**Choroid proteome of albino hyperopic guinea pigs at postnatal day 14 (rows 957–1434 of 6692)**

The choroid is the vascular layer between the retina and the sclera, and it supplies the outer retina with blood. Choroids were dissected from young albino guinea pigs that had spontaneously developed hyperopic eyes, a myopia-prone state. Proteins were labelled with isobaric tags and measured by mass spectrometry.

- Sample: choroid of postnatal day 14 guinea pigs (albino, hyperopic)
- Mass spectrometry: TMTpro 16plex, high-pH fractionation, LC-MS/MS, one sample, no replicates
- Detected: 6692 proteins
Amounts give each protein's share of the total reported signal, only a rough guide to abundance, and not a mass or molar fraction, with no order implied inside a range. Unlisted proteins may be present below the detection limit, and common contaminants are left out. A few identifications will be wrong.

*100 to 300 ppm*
gene,description
A0A286XZC3,Ig-like domain-containing protein
A0A286Y222,ATP binding cassette subfamily B member 1
A0A286Y254,Ubiquitin-like domain-containing protein
ABCA4,Uncharacterized protein
ABCF1,Uncharacterized protein
ABHD6,AB hydrolase-1 domain-containing protein
ACACA,Uncharacterized protein
ACAD8,Uncharacterized protein
ACADS,Uncharacterized protein
ACAT2,Uncharacterized protein
ACOT9,Uncharacterized protein
Acox1,Acyl-coenzyme A oxidase
ACOX2,Acyl-coenzyme A oxidase
ACTN2,Uncharacterized protein
ADGRA2,Uncharacterized protein
ADK,PfkB domain-containing protein
ADSS,Adenylosuccinate synthetase isozyme 2
ADSSL1,Adenylosuccinate synthetase isozyme 1
AEBP1,F5/8 type C domain-containing protein
AFDN,Uncharacterized protein
AGO2,Protein argonaute-2
AGPAT3,PlsC domain-containing protein
AHCYL2,Adenosylhomocysteinase like 2
AIMP1,tRNA-binding domain-containing protein
AK1,Adenylate kinase isoenzyme 1
AK2,"Adenylate kinase 2, mitochondrial"
ANO6,Anoctamin
ANXA7,Annexin
AP3M1,MHD domain-containing protein
APMAP,Str_synth domain-containing protein
APP,Amyloid-beta A4 protein
APRT,Pribosyltran domain-containing protein
ARF6,Uncharacterized protein
ARFGEF2,SEC7 domain-containing protein
ARHGEF12,Uncharacterized protein
ARHGEF6,Uncharacterized protein
ARHGEF7,Uncharacterized protein
ARPC4,Actin-related protein 2/3 complex subunit 4
ARSB,Sulfatase domain-containing protein
ASNA1,"Guided entry of tail-anchored proteins factor 3, ATPase"
ASPG,ANK_REP_REGION domain-containing protein
ASRGL1,Uncharacterized protein
Atp1a3,Sodium/potassium-transporting ATPase subunit alpha
ATP5PB,Uncharacterized protein
ATP5PD,"ATP synthase subunit d, mitochondrial"
ATP6V1C1,V-type proton ATPase subunit C
Atp6v1e1,Uncharacterized protein
ATP6V1H,V-type proton ATPase subunit H
BAG3,Uncharacterized protein
BAG5,Uncharacterized protein
BAZ1B,Bromodomain adjacent to zinc finger domain 1B
BCAM,Uncharacterized protein
BCO1,Uncharacterized protein
BIN1,Bridging integrator 1
BPHL,AB hydrolase-1 domain-containing protein
BUB3,WD_REPEATS_REGION domain-containing protein
C16orf58,RUS family member 1
CA1,Alpha-carbonic anhydrase domain-containing protein
CA2,Alpha-carbonic anhydrase domain-containing protein
Cacybp,Uncharacterized protein
CADM4,Uncharacterized protein
CAPNS1,Uncharacterized protein
Cbx3,Uncharacterized protein
CCDC25,NFACT-R_1 domain-containing protein
CCDC93,KOG2701 domain-containing protein
CD163,Uncharacterized protein
CD93,Uncharacterized protein
CDC42,Uncharacterized protein
CDC42BPA,Uncharacterized protein
CDC5L,Uncharacterized protein
Cdh11,Uncharacterized protein
CDH13,Uncharacterized protein
CDH3,Uncharacterized protein
CDH5,Uncharacterized protein
CDK2,Protein kinase domain-containing protein
CHCHD3,MICOS complex subunit
CHID1,Glyco_18 domain-containing protein
CHORDC1,Uncharacterized protein
Ckmt1a,"Creatine kinase U-type, mitochondrial"
CLCC1,Uncharacterized protein
CLEC3B,C-type lectin domain-containing protein
CLIC1,Chloride intracellular channel protein
CLINT1,Clathrin interactor 1
CLIP2,Uncharacterized protein
Clu,Clusterin
CMPK1,UMP-CMP kinase
CNBP,Uncharacterized protein
CNN2,Calponin
COL1A2,Fibrillar collagen NC1 domain-containing protein
COL3A1,Uncharacterized protein
Col6a1,VWFA domain-containing protein
COPE,Coatomer subunit epsilon
COPS3,PCI domain-containing protein
COPS4,COP9 signalosome subunit 4
COPS5,MPN domain-containing protein
COPS6,MPN domain-containing protein
COTL1,ADF-H domain-containing protein
COX4I1,Uncharacterized protein
CPA3,Uncharacterized protein
CRABP1,FABP domain-containing protein
CRABP2,FABP domain-containing protein
CRAT,Carn_acyltransf domain-containing protein
CRIP2,Uncharacterized protein
CRK,"CRK proto-oncogene, adaptor protein"
Crybb2,BetaB2-crystallin
CRYL1,Uncharacterized protein
CSRP2,Uncharacterized protein
CTSB,Pept_C1 domain-containing protein
DAG1,Peptidase S72 domain-containing protein
Dbi,ACB domain-containing protein
DBN1,ADF-H domain-containing protein
DBNL,Uncharacterized protein
Dcn,Decorin
DCT,Dopachrome tautomerase
DDAH1,Dimethylarginine dimethylaminohydrolase 1
DDX19B,Uncharacterized protein
DDX21,Uncharacterized protein
DDX23,Uncharacterized protein
DDX46,Uncharacterized protein
Ddx6,Uncharacterized protein
DECR1,Uncharacterized protein
DERA,Uncharacterized protein
DGKA,Diacylglycerol kinase
DHRS11,Uncharacterized protein
DLAT,Acetyltransferase component of pyruvate dehydrogenase complex
Dnajb11,J domain-containing protein
DNAJC3,Uncharacterized protein
DNAJC8,J domain-containing protein
DNM1,Uncharacterized protein
DNPEP,Uncharacterized protein
DST,Dystonin
DYNC1I2,WD_REPEATS_REGION domain-containing protein
DYNC1LI2,Uncharacterized protein
ECPAS,Uncharacterized protein
EFEMP2,Uncharacterized protein
EFHD2,Uncharacterized protein
EHD3,Uncharacterized protein
EIF3E,Eukaryotic translation initiation factor 3 subunit E
EIF3I,Eukaryotic translation initiation factor 3 subunit I
Eif4a1,Uncharacterized protein
Eif5,W2 domain-containing protein
ELAVL1,Uncharacterized protein
ELMO2,ELMO domain-containing protein
EMILIN1,Uncharacterized protein
ENDOD1,Uncharacterized protein
ENG,ZP domain-containing protein
ENPP1,Uncharacterized protein
ENTPD1,Uncharacterized protein
ETF1,eRF1_1 domain-containing protein
EXOC1,Sec3-PIP2_bind domain-containing protein
EXOC4,Sec8_exocyst domain-containing protein
EXOC7,Exocyst complex component 7
F12,Coagulation factor XII
Fam234a,Uncharacterized protein
FAM98B,Uncharacterized protein
FAP,Uncharacterized protein
FARSB,B5 domain-containing protein
FERMT3,PH domain-containing protein
FHL2,Uncharacterized protein
Fkbp1a,Peptidylprolyl isomerase
FKBP3,Peptidylprolyl isomerase
FKBP7,Peptidylprolyl isomerase
FN3KRP,Uncharacterized protein
FOLR1,Folate_rec domain-containing protein
FUBP3,Uncharacterized protein
FUS,Uncharacterized protein
G3BP2,Uncharacterized protein
GABARAPL2,Uncharacterized protein
GALK1,Uncharacterized protein
GALM,Aldose 1-epimerase
GALNT2,Polypeptide N-acetylgalactosaminyltransferase
Gatd3a,Glutamine amidotransferase class 1 domain containing 3
GBE1,Uncharacterized protein
GBP1,GB1/RHD3-type G domain-containing protein
GCLC,Glutamate-cysteine ligase catalytic subunit
GDPD1,GP-PDE domain-containing protein
GLUL,Glutamine synthetase
GNA11,Uncharacterized protein
GNAQ,Uncharacterized protein
Gnb1,Beta-transducin
GOLGA4,Uncharacterized protein
GORASP2,GRASP55_65 domain-containing protein
GPNMB,PKD domain-containing protein
GPX3,Glutathione peroxidase
Gpx4,Glutathione peroxidase
GRB2,Uncharacterized protein
GSTA4,Uncharacterized protein
GUK1,Guanylate kinase-like domain-containing protein
H0V0F4,Ig-like domain-containing protein
H0VAK6,Enoyl-CoA hydratase 1
H0VH41,Niban apoptosis regulator 1
H1F0,H15 domain-containing protein
H1FX,H1 histone family member X
HDAC1,Histone deacetylase
HERC4,HECT and RLD domain containing E3 ubiquitin protein ligase 4
HIBCH,"3-hydroxyisobutyryl-CoA hydrolase, mitochondrial"
HMCN1,Uncharacterized protein
HMGB2,Uncharacterized protein
HNRNPAB,Uncharacterized protein
HNRNPF,Uncharacterized protein
HNRNPLL,Uncharacterized protein
HSD17B10,Uncharacterized protein
HSDL2,SCP2 domain-containing protein
HSPA12B,Uncharacterized protein
IGFBP7,Uncharacterized protein
ILF2,Uncharacterized protein
INF2,Uncharacterized protein
INPP5A,Inositol polyphosphate-5-phosphatase A
ISYNA1,Inos-1-P_synth domain-containing protein
ITGA2,VWFA domain-containing protein
JUP,Uncharacterized protein
KIF21A,Uncharacterized protein
LAMA5,Uncharacterized protein
LAMP1,Uncharacterized protein
Lbr,Tudor domain-containing protein
LGALS3,Galectin
LLGL2,LLGL domain-containing protein
LMAN2,L-type lectin-like domain-containing protein
LOC100713781,Uncharacterized protein
LOC100717315,glutathione transferase
LOC100717598,glutathione transferase
LOC100718656,CAP-ZIP_m domain-containing protein
LOC100720650,SERPIN domain-containing protein
LOC100721835,Carboxylic ester hydrolase
LOC100724065,Aldo_ket_red domain-containing protein
LOC100725672,Large ribosomal subunit protein uL22
LOC100727246,Arpin
LOC100727454,Aldo_ket_red domain-containing protein
LOC100732059,Protein SET
LONP1,"Lon protease homolog, mitochondrial"
LRRC47,B3_4 domain-containing protein
LRRC59,Uncharacterized protein
LSS,Terpene cyclase/mutase family member
LUC7L3,Uncharacterized protein
LUZP1,Uncharacterized protein
LZIC,ICAT domain-containing protein
LZTFL1,Uncharacterized protein
M6PR,Uncharacterized protein
Man2b1,Alpha-mannosidase
MAPK3,Mitogen-activated protein kinase
ME1,Malic enzyme
MESD,Uncharacterized protein
METAP2,Methionine aminopeptidase 2
MFGE8,Uncharacterized protein
MTA1,Metastasis associated 1
MTA2,Uncharacterized protein
MTOR,Serine/threonine-protein kinase mTOR
MTREX,Uncharacterized protein
Mycbp,Uncharacterized protein
MYEF2,Uncharacterized protein
MYL6,Uncharacterized protein
MYL6B,Uncharacterized protein
MYLPF,Uncharacterized protein
MYO7A,Myosin VIIA
NAGK,BcrAD_BadFG domain-containing protein
NANS,AFP-like domain-containing protein
NAPRT,Nicotinate phosphoribosyltransferase
Nasp,Nuclear autoantigenic sperm protein
NDRG2,Uncharacterized protein
NDUFA4,Uncharacterized protein
NDUFS3,Complex1_30kDa domain-containing protein
Nefm,IF rod domain-containing protein
NEK9,Protein kinase domain-containing protein
NFKB1,Uncharacterized protein
NIPSNAP1,NIPSNAP domain-containing protein
NOP56,Nop domain-containing protein
NPLOC4,Uncharacterized protein
NSFL1C,Uncharacterized protein
NT5C2,Uncharacterized protein
NUCKS1,Uncharacterized protein
NUMB,PID domain-containing protein
NUP98,Peptidase S59 domain-containing protein
OAT,Uncharacterized protein
OGA,Uncharacterized protein
OGT,TPR_REGION domain-containing protein
OLFML1,Olfactomedin-like domain-containing protein
OPA1,Dynamin-type G domain-containing protein
OPTN,CCHC NOA-type domain-containing protein
OTUB1,Ubiquitin thioesterase
P3H1,Fe2OG dioxygenase domain-containing protein
PADI2,Uncharacterized protein
PAFAH1B3,SGNH_hydro domain-containing protein
PAPLN,Uncharacterized protein
PBXIP1,Uncharacterized protein
PCCA,Uncharacterized protein
PCNA,Proliferating cell nuclear antigen
PCOLCE,Uncharacterized protein
PCYT2,Uncharacterized protein
PDCD4,Uncharacterized protein
PDCD6,Uncharacterized protein
PDE2A,Phosphodiesterase
PDE5A,Phosphodiesterase
PDHB,Pyruvate dehydrogenase E1 component subunit beta
PDIA5,Uncharacterized protein
PDK3,Protein-serine/threonine kinase
PDLIM1,Uncharacterized protein
PDPR,Uncharacterized protein
PFDN6,Uncharacterized protein
PFN2,Profilin
Pgls,6-phosphogluconolactonase
PHB,PHB domain-containing protein
PHLDB1,PH domain-containing protein
PHPT1,Uncharacterized protein
PI16,SCP domain-containing protein
PI4K2A,PI3K/PI4K domain-containing protein
PLBD2,Phospholipase B-like
PLCB4,"1-phosphatidylinositol 4,5-bisphosphate phosphodiesterase"
PLEKHA6,PH domain-containing protein
PLOD3,"Procollagen-lysine,2-oxoglutarate 5-dioxygenase 3"
PML,Uncharacterized protein
PMM2,Phosphomannomutase
POFUT2,Uncharacterized protein
Polr2a,DNA-directed RNA polymerase subunit
PON2,Uncharacterized protein
PPM1F,"Protein phosphatase, Mg2+/Mn2+ dependent 1F"
PPP1R21,KLRAQ domain-containing protein
PPP1R7,LRRcap domain-containing protein
PPP2R2A,Serine/threonine-protein phosphatase 2A 55 kDa regulatory subunit B
PPP5C,Serine/threonine-protein phosphatase
PPP6C,Serine/threonine-protein phosphatase
PRDX2,Thioredoxin domain-containing protein
PRDX3,Thioredoxin domain-containing protein
PRDX5,Peroxiredoxin
PRELP,LRRNT domain-containing protein
PRKAA1,Non-specific serine/threonine protein kinase
PRKAR1A,Uncharacterized protein
PRKAR2B,Uncharacterized protein
PRMT5,Protein arginine N-methyltransferase 5
PRPF19,Uncharacterized protein
PRPF6,Uncharacterized protein
PRPH,IF rod domain-containing protein
PRPS1,Pribosyltran_N domain-containing protein
PSAT1,Phosphoserine aminotransferase
PSMA3,Proteasome subunit alpha type
PSMB3,Proteasome subunit beta
PSMC4,AAA domain-containing protein
PSMD14,MPN domain-containing protein
PSMD8,PCI domain-containing protein
PSME2,Uncharacterized protein
PTGR1,Prostaglandin reductase 1
PTK2,Protein tyrosine kinase 2
PTPA,Serine/threonine-protein phosphatase 2A activator
PTPRA,Receptor-type tyrosine-protein phosphatase alpha
PTPRG,Uncharacterized protein
PUF60,Uncharacterized protein
PXN,Uncharacterized protein
RAB14,Uncharacterized protein
RAB18,Uncharacterized protein
RAB3GAP1,Uncharacterized protein
RAB5C,Uncharacterized protein
RABEP1,Uncharacterized protein
RABEP2,Uncharacterized protein
RAC1,Ras-related C3 botulinum toxin substrate 1
RAD21,Uncharacterized protein
RAE1,WD_REPEATS_REGION domain-containing protein
RALY,RRM domain-containing protein
RANBP1,RanBD1 domain-containing protein
RBM25,Uncharacterized protein
Rdh10,Uncharacterized protein
RHOG,Uncharacterized protein
RPL13,60S ribosomal protein L13
RPL13A,Uncharacterized protein
RPL23,Uncharacterized protein
Rpl26,KOW domain-containing protein
RPL30,Ribosomal_L7Ae domain-containing protein
RPL32,Uncharacterized protein
Rpl7,Uncharacterized protein
RPL9,Uncharacterized protein
RPLP2,Uncharacterized protein
RPS13,Ribosomal_S13_N domain-containing protein
RPS15A,Uncharacterized protein
Rps24,40S ribosomal protein S24
Rps25,Uncharacterized protein
Rps8,40S ribosomal protein S8
RRAS,Uncharacterized protein
RRM1,Ribonucleoside-diphosphate reductase
RSU1,Uncharacterized protein
Rtn4,Reticulon
S100a10,S_100 domain-containing protein
S100A4,Protein S100
SAMD9L,SAM domain-containing protein
SAMM50,POTRA domain-containing protein
SAP18,Uncharacterized protein
SART3,Uncharacterized protein
SBDS,Uncharacterized protein
SCFD1,Uncharacterized protein
SCLY,Uncharacterized protein
SCPEP1,Carboxypeptidase
SCRN1,Uncharacterized protein
SEC13,WD_REPEATS_REGION domain-containing protein
SEC24D,"SEC24 homolog D, COPII coat complex component"
SEC61A1,Plug_translocon domain-containing protein
SEH1L,Uncharacterized protein
SEPT8,Septin-type G domain-containing protein
SERBP1,HABP4_PAI-RBP1 domain-containing protein
SERPINA6,SERPIN domain-containing protein
SERPINF2,SERPIN domain-containing protein
SF3A3,Matrin-type domain-containing protein
SFXN1,Sidoreflexin
SH3GL1,Uncharacterized protein
SHMT1,Serine hydroxymethyltransferase
SIRT5,"NAD-dependent protein deacylase sirtuin-5, mitochondrial"
Skp1,Uncharacterized protein
SLC12A2,Solute carrier family 12 member 2
SLC16A1,MFS domain-containing protein
SLC25A13,Uncharacterized protein
SLC25A20,Uncharacterized protein
SLC25A24,Solute carrier family 25 member 24
SLC27A1,Solute carrier family 27 member 1
SLC3A2,Aamy domain-containing protein
SLC4A1,Anion exchange protein
SLMAP,FHA domain-containing protein
SMARCA4,Uncharacterized protein
SNAP23,Synaptosomal-associated protein
SNRNP70,RRM domain-containing protein
SNRPD2,Small nuclear ribonucleoprotein Sm D2
SNTA1,Uncharacterized protein
SNTB2,Uncharacterized protein
SNX1,PX domain-containing protein
SNX27,Uncharacterized protein
SNX4,PX domain-containing protein
SNX9,Sorting nexin
SORBS1,Sorbin and SH3 domain containing 1
SORD,PKS_ER domain-containing protein
SPARC,Kazal-like domain-containing protein
SPARCL1,Uncharacterized protein
SRP68,Signal recognition particle subunit SRP68
SRP72,Signal recognition particle subunit SRP72
SRSF7,Uncharacterized protein
Stat5b,Signal transducer and activator of transcription
STK10,Protein kinase domain-containing protein
STRN,WD_REPEATS_REGION domain-containing protein
STT3B,Uncharacterized protein
STX12,Syntaxin 12
SUCLG1,Succinate--CoA ligase
SYNPO,Uncharacterized protein
TARDBP,Uncharacterized protein
TBCB,CAP-Gly domain-containing protein
TCERG1,Uncharacterized protein
Tfrc,Transferrin receptor protein 1
TMED10,GOLD domain-containing protein
Tmpo,LEM-like domain-containing protein
TPPP3,Uncharacterized protein
TPT1,Translationally-controlled tumor protein
TRAP1,HATPase_c domain-containing protein
TRIM25,Uncharacterized protein
TRIP10,Uncharacterized protein
TSG101,Uncharacterized protein
TSTA3,Epimerase domain-containing protein
Txn,Thioredoxin
TXNDC5,Uncharacterized protein
TYRP1,Uncharacterized protein
U2AF2,U2 snRNP auxiliary factor large subunit
UBA6,UBA_e1_C domain-containing protein
UBE2K,Uncharacterized protein
UBE2M,UBIQUITIN_CONJUGAT_2 domain-containing protein
Ube2n,UBIQUITIN_CONJUGAT_2 domain-containing protein
UBE2O,UBIQUITIN_CONJUGAT_2 domain-containing protein
Ube2v2,UBIQUITIN_CONJUGAT_2 domain-containing protein
UFD1,Uncharacterized protein
UGDH,UDP-glucose 6-dehydrogenase
UGGT2,Uncharacterized protein
UNC45A,TPR_REGION domain-containing protein
USP14,Ubiquitin carboxyl-terminal hydrolase
USP47,USP domain-containing protein
VAC14,Uncharacterized protein
VDAC3,Uncharacterized protein
VPS29,Vacuolar protein sorting-associated protein 29
VPS4B,Uncharacterized protein
VTN,SMB domain-containing protein
WASF2,WH2 domain-containing protein
WASHC4,Uncharacterized protein
WASHC5,WASH complex subunit 5
Wdfy1,Uncharacterized protein
WDR44,WD_REPEATS_REGION domain-containing protein
XRCC5,Ku domain-containing protein
XRCC6,Ku domain-containing protein
YBX3,CSD_1 domain-containing protein